**Whole-cell proteome of Saccharomyces cerevisiae expressing a tagged Rtn1 ER bait [1-267 of 3741]**

Budding yeast cells carrying a chromosomally tagged reticulon Rtn1 (fused to myc, an HRV 3C cleavage site and 3xFLAG) were grown in synthetic complete glucose medium and lysed. This whole-cell lysate is the starting material for a purification scheme that isolates ER membranes by immunoprecipitating the tagged Rtn1.

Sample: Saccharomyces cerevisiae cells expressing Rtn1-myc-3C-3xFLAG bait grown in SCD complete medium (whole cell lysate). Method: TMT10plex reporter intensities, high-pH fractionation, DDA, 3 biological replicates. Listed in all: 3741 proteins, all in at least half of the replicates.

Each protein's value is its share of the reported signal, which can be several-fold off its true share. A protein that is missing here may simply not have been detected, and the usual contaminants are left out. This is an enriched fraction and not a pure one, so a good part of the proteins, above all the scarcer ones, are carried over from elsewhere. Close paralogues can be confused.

Pyruvate kinase 1 (CDC19): 0.77%; 5-methyltetrahydropteroyltriglutamate--homocysteine methyltransferase (MET6): 0.72%; Elongation factor 1-alpha (TEF1): 0.62%, usual location: cytoplasm and cytoskeleton; Fatty acid synthase subunit alpha (FAS2): 0.59%; Pyruvate decarboxylase isozyme 1 (PDC1): 0.53%, usual location: cytoplasm and nucleus; Acetyl-CoA carboxylase (ACC1): 0.52%, usual location: cytoplasm and endoplasmic reticulum; Heat shock protein homolog SSE1 (SSE1): 0.47%, usual location: cytoplasm; Enolase 2 (ENO2): 0.44%, usual location: cytoplasm.
Fatty acid synthase subunit beta (FAS1): 0.42%; Phosphoglycerate kinase (PGK1): 0.42%, usual location: cytoplasm and mitochondrion; Valine--tRNA ligase, mitochondrial (VAS1): 0.42%, usual location: cytoplasm and mitochondrion; Glutamate--tRNA ligase, cytoplasmic (GUS1): 0.39%, usual location: cytoplasm and mitochondrion; Heat shock protein STI1 (STI1): 0.39%, usual location: cytoplasm; Elongation factor 3A (YEF3): 0.38%, usual location: cytoplasm and cytosol; Elongation factor 2 (EFT1): 0.38%, usual location: cytoplasm; V-type proton ATPase catalytic subunit A (VMA1): 0.38%, usual location: vacuole.
Adenosylhomocysteinase (SAH1): 0.35%; Heat shock protein 104 (HSP104): 0.34%, usual location: cytoplasm and nucleus; Aconitate hydratase, mitochondrial (ACO1): 0.34%, usual location: mitochondrion and cytoplasm; Multifunctional protein URA2 (URA2): 0.33%, usual location: cytoplasm; 3-isopropylmalate dehydratase (LEU1): 0.32%; Cystathionine beta-synthase (CYS4): 0.31%; Alanine--tRNA ligase, mitochondrial (ALA1): 0.3%, usual location: cytoplasm and mitochondrion; Glucose-6-phosphate isomerase (PGI1): 0.3%, usual location: cytoplasm and cytosol.
Protein SCP160 (SCP160): 0.3%, usual location: endoplasmic reticulum and nucleus; Alcohol dehydrogenase 1 (ADH1): 0.3%, usual location: cytoplasm; Leucine--tRNA ligase, cytoplasmic (CDC60): 0.29%, usual location: cytoplasm; Nuclear segregation protein BFR1 (BFR1): 0.29%; Polyadenylate-binding protein, cytoplasmic and nuclear (PAB1): 0.28%, usual location: cytoplasm and nucleus; Phosphoglycerate mutase 1 (GPM1): 0.27%, usual location: cytoplasm and mitochondrion; ATP-dependent 6-phosphofructokinase subunit alpha (PFK1): 0.26%, usual location: cytoplasm and mitochondrion; Heat shock protein 60, mitochondrial (HSP60): 0.26%, usual location: mitochondrion.
Import motor subunit, mitochondrial (SSC1): 0.25%, usual location: mitochondrion; Fructose-bisphosphate aldolase (FBA1): 0.25%; ATP-dependent 6-phosphofructokinase subunit beta (PFK2): 0.25%, usual location: cytoplasm and mitochondrion; Small ribosomal subunit protein eS4A (RPS4A): 0.24%, usual location: cytoplasm; Clathrin heavy chain (CHC1): 0.24%, usual location: cytoplasmic vesicle membrane and membrane; Aspartate--tRNA ligase, cytoplasmic (DPS1): 0.23%, usual location: cytoplasm; Lysine--tRNA ligase, cytoplasmic (KRS1): 0.23%, usual location: cytoplasm; eIF-2-alpha kinase activator GCN1 (GCN1): 0.22%, usual location: cytoplasm.
Methionine--tRNA ligase, cytoplasmic (MES1): 0.22%, usual location: cytoplasm; Mannose-1-phosphate guanyltransferase (PSA1): 0.21%, usual location: cytoplasm; ATP-dependent RNA helicase eIF4A (TIF1): 0.21%, usual location: cytoplasm; Glycine--tRNA ligase 1, mitochondrial (GRS1): 0.21%, usual location: cytoplasm and mitochondrion; Clustered mitochondria protein 1 (CLU1): 0.21%, usual location: cytoplasm; Serine hydroxymethyltransferase, cytosolic (SHM2): 0.2%, usual location: cytoplasm; DNA-directed RNA polymerase I subunit RPA190 (RPA190): 0.2%, usual location: nucleus and nucleolus; GMP synthase [glutamine-hydrolyzing] (GUA1): 0.2%, usual location: cytoplasm and cytosol.
Eukaryotic translation initiation factor 3 subunit A (RPG1): 0.2%, usual location: cytoplasm; Magnesium-activated aldehyde dehydrogenase, cytosolic (ALD6): 0.2%, usual location: cytoplasm; Transketolase 1 (TKL1): 0.2%; Bifunctional purine biosynthetic protein ADE5,7 (ADE57): 0.2%, usual location: cytoplasm; rRNA biogenesis protein RRP5 (RRP5): 0.2%, usual location: nucleus and nucleolus; Peroxiredoxin AHP1 (AHP1): 0.19%, usual location: cytoplasm; Small ribosomal subunit protein uS3 (RPS3): 0.19%, usual location: cytoplasm; Arginine--tRNA ligase, cytoplasmic (YDR341C): 0.19%, usual location: cytoplasm and cytosol.
Cell division control protein 48 (CDC48): 0.19%, usual location: microsome and endoplasmic reticulum; Asparagine--tRNA ligase, cytoplasmic (DED81): 0.19%, usual location: cytoplasm and cytosol; Homoserine dehydrogenase (HOM6): 0.19%; Carbamoyl phosphate synthase arginine-specific large chain (CPA2): 0.19%, usual location: cytoplasm; 26S proteasome regulatory subunit RPN2 (RPN2): 0.19%; Glutamate synthase [NADH] (GLT1): 0.19%; Phosphomannomutase (SEC53): 0.19%, usual location: cytoplasm; Ubiquitin-activating enzyme E1 1 (UBA1): 0.18%, usual location: cytoplasm and nucleus.
Threonine--tRNA ligase, cytoplasmic (THS1): 0.18%, usual location: cytoplasm; L-2-aminoadipate reductase (LYS2): 0.18%; Suppressor protein STM1 (STM1): 0.18%, usual location: cytoplasm and nucleus; Glutamine--tRNA ligase (GLN4): 0.18%; Argininosuccinate synthase (ARG1): 0.18%, usual location: cytoplasm; Hydroxymethylglutaryl-CoA synthase (ERG13): 0.18%; Inorganic pyrophosphatase (IPP1): 0.17%, usual location: cytoplasm; UTP--glucose-1-phosphate uridylyltransferase (UGP1): 0.17%.
Threonine synthase (THR4): 0.17%; Enolase 1 (ENO1): 0.17%, usual location: cytoplasm; Large ribosomal subunit protein uL10 (RPP0): 0.17%, usual location: cytoplasm; Hexokinase-2 (HXK2): 0.17%; V-type proton ATPase subunit E (VMA4): 0.17%, usual location: vacuole; Zuotin (ZUO1): 0.17%, usual location: cytoplasm; Small ribosomal subunit protein eS24A (RPS24A): 0.16%, usual location: cytoplasm; Large ribosomal subunit protein uL3 (RPL3): 0.16%, usual location: cytoplasm.
Phosphoribosylformylglycinamidine synthase (ADE6): 0.16%, usual location: cytoplasm; 5'-3' exoribonuclease 1 (XRN1): 0.16%, usual location: cytoplasm and perinuclear region; Histidine biosynthesis trifunctional protein (HIS4): 0.16%; Putative proline--tRNA ligase YHR020W (YHR020W): 0.16%; DNA-directed RNA polymerase II subunit RPB1 (RPO21): 0.16%, usual location: nucleus; Protein ZEO1 (ZEO1): 0.16%, usual location: cell membrane; Aminopeptidase 2, mitochondrial (APE2): 0.15%, usual location: periplasm and cytoplasm; Adenylate kinase (ADK1): 0.15%, usual location: cytoplasm and cytosol.
Elongation factor 1-gamma 2 (TEF4): 0.15%, usual location: cytoplasm; C-1-tetrahydrofolate synthase, cytoplasmic (ADE3): 0.15%, usual location: cytoplasm and nucleus; Small ribosomal subunit protein uS7 (RPS5): 0.15%, usual location: cytoplasm; Endoplasmic reticulum chaperone BiP (KAR2): 0.15%, usual location: endoplasmic reticulum; tRNA-aminoacylation cofactor ARC1 (ARC1): 0.15%, usual location: cytoplasm; Bifunctional purine biosynthesis protein ADE17 (ADE17): 0.15%, usual location: cytoplasm and cytosol; Small glutamine-rich tetratricopeptide repeat-containing protein 2 (SGT2): 0.15%, usual location: cytoplasm; Actin-binding protein (ABP1): 0.14%, usual location: cytoplasm and cytoskeleton.
Isoleucine--tRNA ligase, cytoplasmic (ILS1): 0.14%, usual location: cytoplasm; Superoxide dismutase [Cu-Zn] (SOD1): 0.14%, usual location: cytoplasm and mitochondrion; Transaldolase (TAL1): 0.14%; 12 kDa heat shock protein (HSP12): 0.14%; Aminopeptidase Y (APE3): 0.14%, usual location: vacuole; V-type proton ATPase subunit B (VMA2): 0.14%, usual location: vacuole; Nuclear localization sequence-binding protein (NSR1): 0.14%, usual location: nucleus and nucleolus; Dihydroorotate dehydrogenase (fumarate) (URA1): 0.14%, usual location: cytoplasm.
26S proteasome regulatory subunit RPN1 (RPN1): 0.14%; Eukaryotic initiation factor 4F subunit p150 (TIF4631): 0.14%, usual location: cytoplasm and p-body; Mannose-6-phosphate isomerase (PMI40): 0.14%, usual location: cytoplasm; Actin (ACT1): 0.14%, usual location: cytoplasm and cytoskeleton; Translationally-controlled tumor protein homolog (TMA19): 0.13%, usual location: cytoplasm and cytoskeleton; Eukaryotic translation initiation factor 5B (FUN12): 0.13%, usual location: cytoplasm; Aspartate-semialdehyde dehydrogenase (HOM2): 0.13%, usual location: cytoplasm and cytosol; Gamma-glutamyl phosphate reductase (PRO2): 0.13%.
Serine--tRNA ligase, cytoplasmic (SES1): 0.13%, usual location: cytoplasm and cytosol; Aromatic/aminoadipate aminotransferase 1 (ARO8): 0.13%, usual location: cytoplasm; Ribonucleoside-diphosphate reductase small chain 2 (RNR4): 0.13%, usual location: nucleus; Cystathionine gamma-lyase (CYS3): 0.13%, usual location: cytoplasm; ATP-dependent RNA helicase DED1 (DED1): 0.13%, usual location: cytoplasm; Phenylalanine--tRNA ligase alpha subunit (FRS2): 0.13%, usual location: cytoplasm; Fumarate reductase 1 (FRD1): 0.13%, usual location: cytoplasm; Heat shock protein SSA2 (SSA2): 0.13%, usual location: cytoplasm and secreted.
Tropomyosin-1 (TPM1): 0.13%, usual location: cytoplasm and cytoskeleton; Midasin (MDN1): 0.13%, usual location: nucleus and nucleolus; Small ribosomal subunit protein uS11B (RPS14B): 0.13%, usual location: cytoplasm and nucleus; Adenosine kinase (ADO1): 0.13%; Glycerol-1-phosphate phosphohydrolase 1 (GPP1): 0.12%, usual location: cytoplasm and nucleus; Large ribosomal subunit protein eL14A (RPL14A): 0.12%, usual location: cytoplasm; Tyrosine--tRNA ligase, cytoplasmic (TYS1): 0.12%, usual location: cytoplasm and nucleus; [NU+] prion formation protein 1 (NEW1): 0.12%, usual location: cytoplasm and nucleus.
Adenylosuccinate lyase (ADE13): 0.12%; ADP-ribosylation factor guanine nucleotide-exchange factor SEC7 (SEC7): 0.12%, usual location: cytoplasm and Golgi; Eukaryotic peptide chain release factor GTP-binding subunit (SUP35): 0.12%, usual location: cytoplasm; Large ribosomal subunit protein uL13B (RPL16B): 0.12%, usual location: cytoplasm; Trehalose-phosphatase (TPS2): 0.12%, usual location: cytoplasm; Cys-Gly metallodipeptidase DUG1 (DUG1): 0.12%, usual location: cytoplasm and mitochondrion; Protein MLP1 (MLP1): 0.12%, usual location: nucleus and nuclear pore complex; Small ribosomal subunit protein RACK1 (ASC1): 0.12%, usual location: cytoplasm.
Protein APA1 (APA1): 0.12%, usual location: cytoplasm and nucleus; Acetyl-coenzyme A synthetase 2 (ACS2): 0.12%, usual location: cytoplasm and nucleus; Triosephosphate isomerase (TPI1): 0.12%; Acetyl-CoA acetyltransferase (ERG10): 0.12%, usual location: cytoplasm and cytosol; Protein disulfide-isomerase (PDI1): 0.12%, usual location: endoplasmic reticulum; Small ribosomal subunit protein uS12A (RPS23A): 0.12%, usual location: cytoplasm; Cysteine--tRNA ligase (YNL247W): 0.12%; Small ribosomal subunit protein eS17A (RPS17A): 0.12%, usual location: cytoplasm.
Phospho-2-dehydro-3-deoxyheptonate aldolase, tyrosine-inhibited (ARO4): 0.12%; Large ribosomal subunit protein uL18 (RPL5): 0.12%, usual location: cytoplasm and nucleus; Argininosuccinate lyase (ARG4): 0.12%; Small ribosomal subunit protein eS6A (RPS6A): 0.12%, usual location: cytoplasm and nucleus; 26S proteasome regulatory subunit 8 homolog (RPT6): 0.12%, usual location: cytoplasm and nucleus; NADP-specific glutamate dehydrogenase 1 (GDH1): 0.12%; NADPH dehydrogenase 2 (OYE2): 0.12%, usual location: cytoplasm and nucleus; Large ribosomal subunit protein eL32 (RPL32): 0.12%, usual location: cytoplasm.
Eisosome protein 1 (EIS1): 0.12%, usual location: cytoplasmic granule and cell membrane; Pentafunctional AROM polypeptide (ARO1): 0.12%, usual location: cytoplasm; Histidine--tRNA ligase, mitochondrial (HTS1): 0.12%, usual location: cytoplasm and mitochondrion; Serine hydroxymethyltransferase, mitochondrial (SHM1): 0.12%, usual location: mitochondrion; Small ribosomal subunit protein uS9A (RPS16A): 0.11%, usual location: cytoplasm; Phosphoribosylaminoimidazole-succinocarboxamide synthase (ADE1): 0.11%; Protein ARG5,6, mitochondrial (ARG5,6): 0.11%, usual location: mitochondrion; Large ribosomal subunit protein eL19A (RPL19A): 0.11%, usual location: cytoplasm.
Nucleoporin NUP2 (NUP2): 0.11%, usual location: nucleus and nuclear pore complex; Tryptophan synthase (TRP5): 0.11%; CTP synthase 1 (URA7): 0.11%; S-adenosylmethionine synthase 1 (SAM1): 0.11%; Tryptophan--tRNA ligase, cytoplasmic (WRS1): 0.11%, usual location: cytoplasm; Large ribosomal subunit protein eL18A (RPL18A): 0.11%, usual location: cytoplasm; Intracellular protein transport protein USO1 (USO1): 0.11%, usual location: cytoplasm and cytoskeleton; Importin subunit beta-4 (KAP123): 0.11%, usual location: cytoplasm and nucleus.
NADPH-dependent alpha-keto amide reductase (YDL124W): 0.11%, usual location: cytoplasm and nucleus; Large ribosomal subunit protein uL16 (RPL10): 0.11%, usual location: cytoplasm; Large ribosomal subunit protein eL34B (RPL34B): 0.11%, usual location: cytoplasm; Phenylalanine--tRNA ligase beta subunit (FRS1): 0.11%, usual location: cytoplasm; Bifunctional purine biosynthesis protein ADE16 (ADE16): 0.11%, usual location: cytoplasm and cytosol; Dihydroxy-acid dehydratase, mitochondrial (ILV3): 0.11%, usual location: mitochondrion; Large ribosomal subunit protein uL23 (RPL25): 0.11%, usual location: cytoplasm; ATP synthase subunit alpha, mitochondrial (ATP1): 0.11%, usual location: mitochondrion.
EH domain-containing and endocytosis protein 1 (EDE1): 0.11%, usual location: cytoplasm; Fimbrin (SAC6): 0.11%; D-2-hydroxyglutarate--pyruvate transhydrogenase DLD3 (DLD3): 0.1%, usual location: cytoplasm; Small ribosomal subunit protein eS21A (RPS21A): 0.1%, usual location: cytoplasm; Large ribosomal subunit protein uL2A (RPL2A): 0.1%, usual location: cytoplasm; FACT complex subunit SPT16 (SPT16): 0.1%, usual location: nucleus and chromosome; Eukaryotic translation initiation factor 3 subunit C (NIP1): 0.1%, usual location: cytoplasm; Peroxiredoxin TSA1 (TSA1): 0.1%, usual location: cytoplasm.
Homoisocitrate dehydrogenase, mitochondrial (LYS12): 0.1%, usual location: mitochondrion; Large ribosomal subunit protein eL21A (RPL21A): 0.1%, usual location: cytoplasm; Small ribosomal subunit protein eS19A (RPS19A): 0.1%, usual location: cytoplasm; Eukaryotic translation initiation factor 4B (TIF3): 0.1%; Dihydroxyacetone kinase 1 (DAK1): 0.1%; Nucleolar complex protein 2 (NOC2): 0.1%, usual location: nucleus and nucleolus; Transcription elongation factor SPT5 (SPT5): 0.1%, usual location: nucleus and mitochondrion; Large ribosomal subunit protein uL11A (RPL12A): 0.1%, usual location: cytoplasm.
Small ribosomal subunit protein uS10 (RPS20): 0.1%, usual location: cytoplasm; Ribosome-associated complex subunit SSZ1 (SSZ1): 0.1%, usual location: cytoplasm; Isocitrate dehydrogenase [NADP], mitochondrial (IDP1): 0.1%, usual location: mitochondrion; Dihydrolipoyl dehydrogenase, mitochondrial (LPD1): 0.098%, usual location: mitochondrion; ABC transporter ATP-binding protein ARB1 (ARB1): 0.098%, usual location: cytoplasm and nucleus; Uncharacterized protein YLR179C (YLR179C): 0.098%; Glycogen phosphorylase (GPH1): 0.098%, usual location: cytoplasm and cytosol; Obg-like ATPase 1 (OLA1): 0.098%, usual location: cytoplasm.
T-complex protein 1 subunit eta (CCT7): 0.098%, usual location: cytoplasm; ARS-binding factor 2, mitochondrial (ABF2): 0.097%, usual location: mitochondrion and nucleus; V-type proton ATPase subunit C (VMA5): 0.097%, usual location: vacuole; Large ribosomal subunit protein eL20A (RPL20A): 0.096%, usual location: cytoplasm; Multiprotein-bridging factor 1 (MBF1): 0.096%, usual location: cytoplasm and nucleus; Chorismate synthase ARO2 (ARO2): 0.096%; T-complex protein 1 subunit beta (CCT2): 0.096%, usual location: cytoplasm; 2-isopropylmalate synthase (LEU4): 0.095%, usual location: cytoplasm and mitochondrion.
Small ribosomal subunit protein uS13A (RPS18A): 0.095%, usual location: cytoplasm; Glutamine synthetase (GLN1): 0.095%, usual location: cytoplasm; Large ribosomal subunit protein uL1A (RPL1A): 0.095%, usual location: cytoplasm; T-complex protein 1 subunit epsilon (CCT5): 0.095%, usual location: cytoplasm; Nucleolar protein NET1 (NET1): 0.095%, usual location: nucleus and nucleolus; Hexokinase-1 (HXK1): 0.095%; T-complex protein 1 subunit theta (CCT8): 0.095%, usual location: cytoplasm; Sulfite reductase [NADPH] flavoprotein component (MET10): 0.095%.
Peptidyl-prolyl cis-trans isomerase CPR6 (CPR6): 0.094%, usual location: cytoplasm; Nucleolar protein 13 (NOP13): 0.093%, usual location: nucleus and nucleolus; Elongation factor 1-beta (EFB1): 0.093%; NADPH-dependent aldose reductase GRE3 (GRE3): 0.092%, usual location: cytoplasm and nucleus; ATP-dependent RNA helicase SUB2 (SUB2): 0.092%, usual location: nucleus; Amidophosphoribosyltransferase (ADE4): 0.091%; Protein GCN20 (GCN20): 0.091%; General negative regulator of transcription subunit 1 (CDC39): 0.091%, usual location: cytoplasm and nucleus.
General transcriptional corepressor TUP1 (TUP1): 0.091%, usual location: nucleus; Uncharacterized protein YGR130C (YGR130C): 0.09%; Actin cytoskeleton-regulatory complex protein PAN1 (PAN1): 0.09%, usual location: cell membrane and endosome membrane; Nuclear migration protein NUM1 (NUM1): 0.09%, usual location: bud tip; ATP-dependent molecular chaperone HSC82 (HSC82): 0.09%, usual location: cytoplasm and mitochondrion; Polyol phosphate phosphatase PYP1 (PYP1): 0.09%, usual location: cytoplasm and nucleus; DNA topoisomerase 2 (TOP2): 0.09%, usual location: nucleus; Pyrroline-5-carboxylate reductase (PRO3): 0.09%.
Transcription elongation factor SPT6 (SPT6): 0.09%, usual location: nucleus and chromosome; Eukaryotic translation initiation factor 2A (YGR054W): 0.089%; Inosine-5'-monophosphate dehydrogenase 4 (IMD4): 0.089%, usual location: cytoplasm; ATP synthase subunit beta, mitochondrial (ATP2): 0.089%, usual location: mitochondrion; Glucokinase-1 (GLK1): 0.089%; Mitochondrial import receptor subunit TOM70 (TOM70): 0.089%, usual location: mitochondrion; Vacuolar protein sorting-associated protein 1 (VPS1): 0.088%, usual location: cytoplasm and cytoskeleton; Fumarate hydratase, mitochondrial (FUM1): 0.088%, usual location: mitochondrion and cytoplasm.
T-complex protein 1 subunit alpha (TCP1): 0.088%, usual location: cytoplasm; Glyceraldehyde-3-phosphate dehydrogenase 1 (TDH1): 0.088%, usual location: cytoplasm; Ribonucleoside-diphosphate reductase large chain 1 (RNR1): 0.088%, usual location: cytoplasm; Threonine dehydratase, mitochondrial (ILV1): 0.087%, usual location: mitochondrion; Nicotinate phosphoribosyltransferase (NPT1): 0.087%, usual location: cytoplasm and nucleus; Large ribosomal subunit protein uL29A (RPL35A): 0.087%, usual location: cytoplasm; Small ribosomal subunit protein eS8A (RPS8A): 0.087%, usual location: cytoplasm; Single-stranded nucleic acid-binding protein (SBP1): 0.087%, usual location: cytoplasm and nucleus.
Glutamine--fructose-6-phosphate aminotransferase [isomerizing] (GFA1): 0.086%; Eukaryotic translation initiation factor 2 subunit alpha (SUI2): 0.086%, usual location: cytoplasm and cytosol; Eukaryotic translation initiation factor 3 subunit B (PRT1): 0.086%, usual location: cytoplasm; Copper metallothionein 1-1 (CUP1-1): 0.086%; Glucan 1,3-beta-glucosidase (BGL2): 0.086%, usual location: secreted and cell wall; Eukaryotic peptide chain release factor subunit 1 (SUP45): 0.086%, usual location: cytoplasm; Histidinol-phosphate aminotransferase (HIS5): 0.085%; Uncharacterized protein YOL098C (YOL098C): 0.085%.
Glucose-6-phosphate 1-dehydrogenase (ZWF1): 0.085%; Eukaryotic translation initiation factor 2 subunit gamma (GCD11): 0.085%, usual location: cytoplasm and cytosol; Adenylosuccinate synthetase (ADE12): 0.085%, usual location: cytoplasm; Deoxyhypusine hydroxylase (LIA1): 0.085%, usual location: cytoplasm and nucleus; Potassium-activated aldehyde dehydrogenase, mitochondrial (ALD4): 0.084%, usual location: mitochondrion; Intermembrane lipid transfer protein VPS13 (VPS13): 0.084%, usual location: endosome membrane and mitochondrion; NADP-dependent 3-hydroxy acid dehydrogenase (YMR226C): 0.083%, usual location: cytoplasm and nucleus; Translation initiation factor RLI1 (RLI1): 0.083%, usual location: cytoplasm and nucleus.
Eukaryotic translation initiation factor 3 subunit I (TIF34): 0.083%, usual location: cytoplasm; Eukaryotic translation initiation factor 3 subunit J (HCR1): 0.083%, usual location: cytoplasm; Small ribosomal subunit protein uS19 (RPS15): 0.083%, usual location: cytoplasm.

The top of the list is typical of fermenting yeast: glycolytic and fermentative enzymes such as pyruvate kinase CDC19, PDC1, ENO2 and PGK1, the fatty acid synthase subunits FAS1 and FAS2, and translation elongation factors. It serves as the reference for judging how far each purification step enriches ER membranes.